## PFK7, ATP-dependent 6-phosphofructokinase 7 in Arabidopsis thaliana

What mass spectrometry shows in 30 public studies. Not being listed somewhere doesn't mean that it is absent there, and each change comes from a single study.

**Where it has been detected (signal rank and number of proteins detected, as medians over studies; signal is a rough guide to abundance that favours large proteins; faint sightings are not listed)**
leaf epidermis  no. 860 of 3700 (1 study)
root  no. 1100 of 5700 (6 studies, 290 to 4500)
cell suspension culture  no. 1000 of 4800 (1 study)
seedling  no. 1400 of 5000 (10 studies, middle half 1300 to 1500)
rosette  no. 1100 of 3100 (2 studies, 1000 to 1300)
mature pollen  no. 1400 of 3700 (1 study)
leaf  no. 1300 of 3000 (5 studies, 1100 to 2000)
leaf epidermis (Arabidopsis thaliana with Fusarium graminearum)  no. 1500 of 3600 (1 study)
shoot  no. 2000 of 5200 (4 studies, 1300 to 4100)
seed  no. 2500 of 7800 (1 study)
whole plant  no. 2300 of 4900 (3 studies, 1100 to 5800)

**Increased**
Arabidopsis thaliana Col-0 plants | nitrogen starvation vs control with nitrogen | 1.6x (n=4)
Arabidopsis thaliana plants | nitrogen starvation vs control with nitrogen, in atg5 knockout | 1.9x (n=4)
Arabidopsis thaliana plants | nitrogen starvation vs control with nitrogen, in atg7 knockout | 1.8x (n=4)
Arabidopsis thaliana plants | nitrogen starvation vs control with nitrogen, in atg8 nine-gene mutant | 2x (n=4)

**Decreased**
roots of 11-day-old Arabidopsis thaliana seedlings | 10 mM KNO3 vs 1 mM KNO3, in anac mutant | 2.1x (n=3)

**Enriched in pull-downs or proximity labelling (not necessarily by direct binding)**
streptavidin pull-downs from 7-day-old Arabidopsis thaliana seedlings expressing TurboID-Venus-ROP6 vs streptavidin pull-downs from 7-day-old Arabidopsis thaliana seedlings expressing TurboID-YFP | TurboID-ROP6 pull-down vs TurboID-YFP alone, both mock-treated | quantified only in ROP6 mock (n=3)